Mus musculus Bag4 – BAG family molecular chaperone regulator 4

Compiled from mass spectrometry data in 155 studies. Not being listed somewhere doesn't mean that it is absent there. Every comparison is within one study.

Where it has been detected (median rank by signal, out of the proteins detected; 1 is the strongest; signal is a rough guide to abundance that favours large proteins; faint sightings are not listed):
dentate gyrus granule cell layer; #1200 of 3700 (1 study)
Th2 cells; #2400 of 7200 (1 study)
oocytes; #2000 of 4700 (2 studies, 1800 to 2300)
retinal progenitor cells; #2200 of 4700 (1 study)
hippocampal CA pyramidal cell layer; #2100 of 3800 (1 study)
hepatocytes; #2600 of 5800 (2 studies, 1300 to 3900)
hippocampal neurons; #3200 of 8000 (1 study)
spermatocytes; #3000 of 7000 (1 study)
skin fibroblasts; #2700 of 5400 (1 study)
embryonic stem cells; #2900 of 5400 (16 studies, middle half 2700 to 3300)
spinal cord stem cell cultures; #3500 of 7700 (1 study)
spermatogonia; #3400 of 7300 (1 study)
prefrontal cortex; #3200 of 6200 (3 studies, 2500 to 3700)
E0771 cells; #3200 of 6000 (1 study)
testis; #3900 of 8600 (3 studies, 2500 to 5600)
CD8+ T cells; #3600 of 7100 (4 studies, 1800 to 4900)
mini-oocytes; #3300 of 6000 (1 study)
neuroblastoma tumor; #3900 of 8200 (2 studies, 3200 to 4600)
hippocampus; #3300 of 6000 (12 studies, middle half 2400 to 3700)
embryonic fibroblasts; #3800 of 7900 (4 studies, 1000 to 6100)
cerebral cortex; #3600 of 6900 (6 studies, 2300 to 5500)
B16-F10 cells; #3700 of 7400 (1 study)
neural stem cells; #3400 of 6000 (2 studies, 2100 to 4700)
embryo head; #3800 of 7400 (1 study)
cerebellum; #3400 of 6000 (7 studies, 720 to 4100)
round spermatids; #3500 of 6100 (2 studies, 3200 to 3800)
full-grown oocytes; #2900 of 4200 (1 study)
dentate gyrus; #3200 of 4700 (1 study)
cortical neurons; #3900 of 7000 (2 studies, 2700 to 5100)
liver; #3700 of 6400 (15 studies, middle half 3100 to 4400)
brain; #3900 of 6900 (16 studies, middle half 3000 to 4500)
thalamus; #4400 of 8800 (1 study)
hypothalamus; #4000 of 6700 (4 studies, 3200 to 4800)
bone marrow-derived macrophages; #3900 of 6100 (1 study)
striatum; #4300 of 7200 (4 studies, 3700 to 5600)
MutuDC cells; #4100 of 6400 (1 study)
pluripotent stem cells; #4200 of 7000 (1 study)
spleen; #4700 of 8600 (3 studies, 3100 to 5800)
T cells; #4200 of 6800 (2 studies, 3800 to 4600)
LLC cells; #3800 of 5500 (1 study)
mIMCD3 cells; #3800 of 5400 (1 study)
retina; #4200 of 6800 (2 studies, 3700 to 4700)
blood progenitor cells; #4700 of 8300 (1 study)
microglia; #4400 of 7000 (3 studies, 4100 to 6600)
CD4+ T cells; #4500 of 7400 (3 studies, 4200 to 5100)
astrocytes; #4200 of 6200 (1 study)
intestine; #4700 of 7800 (2 studies, 4000 to 5400)
Neuro-2a cells; #4600 of 7200 (2 studies, 4400 to 4700)
B cells; #4700 of 7500 (1 study)
posterior presomitic mesoderm; #4900 of 7400 (1 study)
ML-1 cells; #4800 of 7000 (1 study)
kidney; #4900 of 7400 (2 studies, 4400 to 5500)
colon epithelial cells; #4900 of 7300 (2 studies, 4500 to 5300)
small intestine; #4800 of 6900 (1 study)
MIN6 cells; #5300 of 8300 (1 study)
anterior presomitic mesoderm; #5300 of 7800 (1 study)
primary neurons; #5800 of 9200 (1 study)
somites; #5400 of 7800 (1 study)
BV-2 cells; #5500 of 8100 (1 study)
hepatoma cells; #5900 of 8600 (1 study)

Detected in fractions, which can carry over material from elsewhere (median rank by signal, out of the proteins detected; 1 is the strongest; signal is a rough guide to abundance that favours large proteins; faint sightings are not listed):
embryonic stem cells, chromatin; #2000 of 7900 (1 study)

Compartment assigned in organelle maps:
cytosol; E14TG2a cells
endoplasmic reticulum (UniProt gives cytoplasm); cortical neurons

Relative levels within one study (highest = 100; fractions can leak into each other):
fractions of neural stem cells: cytosol 100, whole 78, nucleus 41

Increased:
NPLC0393 vs no NPLC0393, both with CCl4 — liver of male C57BL/6 mice — 1.5-fold (n=3)

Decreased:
adenine-induced chronic kidney disease vs control diet, both vehicle-treated — tibial bone marrow of adult male C57BL/6JCrl mice — 1.7-fold (n=5)
Compound 27 Elovl1 inhibitor (7 days) vs vehicle — membrane fraction of bone marrow cells from INR leukemic mice co-cultured with bone marrow endothelial cells — 1.8-fold (n=3)
NMDA-induced chemical LTD vs untreated — primary cortical neurons cultured from E16.5 C57BL/6 mouse embryos — 1.4-fold (n=4)
Elp3 knockout vs control, both with 50 nM rapamycin — mouse EPP2 pancreatic cancer cells with doxycycline-induced Cas9 — 2.4-fold (n=5)
cyclopiazonic acid (36 h) vs untreated — cranial motor neurons induced from mouse embryonic stem cells — 1.5-fold (n=2)
120 h vs 0 h — mouse embryonic stem cell-derived gastruloids — 1.7-fold (n=3)
Pam3CSK4 priming then transfected Kdo2-lipid A vs untreated — immortalized bone-marrow-derived macrophages from mice — 2.5-fold (n=3)
osmotic stress (sucrose 450 mosm/L, 24 h) vs control medium, both mock transfected — mouse embryonic fibroblast (MEF) cells — quantified only in mock control (n=5)
cerulein-induced acute pancreatitis vs sham — pancreas of mice — 1.6-fold (n=6)
beta-cell Vps41 knockout vs floxed control — pancreatic islets of female mice — 2.4-fold (n=3)
24 h 2D culture of primary hepatocytes vs whole liver — primary hepatocytes isolated from liver of adult male C57BL/6NTac mice and 2D-cultured vs liver of adult male C57BL/6NTac mice — 4.3-fold (n=8)
HDAC1 knockout vs wild type, under classical Th2 polarisation — in vitro polarised CD4+ T cells from spleen and lymph nodes of mice — 1.5-fold (n=4)

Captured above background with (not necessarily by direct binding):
anti-RNAPII pull-down vs IgG control, DMSO-treated cells — immunoprecipitates from mouse DPY30-mAID embryonic stem cells — 2.6-fold (n=3)
anti-RNAPII pull-down vs IgG control, auxin-treated cells (8 h) — immunoprecipitates from mouse DPY30-mAID embryonic stem cells — 2.4-fold (n=3)

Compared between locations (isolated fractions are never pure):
isolated brain endothelial cells vs full brain tissue — Mus musculus — 4-fold lower (n=4)
dentate gyrus granule cells vs CA pyramidal cells — Mus musculus — 2.7-fold higher (n=2)
nucleus vs whole cell input — mouse neural stem cells — 1.7-fold lower (n=4)
nucleus vs cytosol — mouse neural stem cells — 2.3-fold lower (n=4)

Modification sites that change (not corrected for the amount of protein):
S175 phosphorylation (Q8CI61): dexamethasone vs untreated, both insulin-stimulated — mouse 3T3-L1 adipocytes differentiated in culture — 1.6-fold higher (n=4)
S175 phosphorylation (Q8CI61): dexamethasone vs untreated, both unstimulated — mouse 3T3-L1 adipocytes differentiated in culture — 2.4-fold higher (n=4)
S179 phosphorylation (Q8CI61): dexamethasone vs untreated, both insulin-stimulated — mouse 3T3-L1 adipocytes differentiated in culture — 2-fold higher (n=4)
S179 phosphorylation (Q8CI61): dexamethasone vs untreated, both unstimulated — mouse 3T3-L1 adipocytes differentiated in culture — 2.7-fold higher (n=4)
S179 phosphorylation (Q8CI61): HBSS starvation (1 h) vs fed DMEM, in ULK1-re-expressing cells — ULK1/ULK2 double knockout mouse embryonic fibroblasts — 2.6-fold lower (n=5)